ksgA – Ribosomal RNA small subunit methyltransferase A in Mycolicibacterium smegmatis

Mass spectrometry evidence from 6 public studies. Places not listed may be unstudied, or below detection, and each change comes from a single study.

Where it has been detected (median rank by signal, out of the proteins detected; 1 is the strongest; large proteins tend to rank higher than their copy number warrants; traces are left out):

cultured cells [#450 of 3200 (6 studies, 270 to 2200)]

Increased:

ΔaltRP deletion vs ΔaltRP complemented with the altRP operon, zinc-limited, in cell lysates of Mycolicibacterium smegmatis mc2155 cultured in Sauton's medium without zinc supplementation: 2.9x (n=5)
ΔaltRP deletion vs ΔaltRP complemented with the altRP operon, zinc-limited, in ribosomes purified by sucrose cushion from Mycolicibacterium smegmatis mc2155 cultured in Sauton's medium without zinc supplementation: 2.9x (n=5)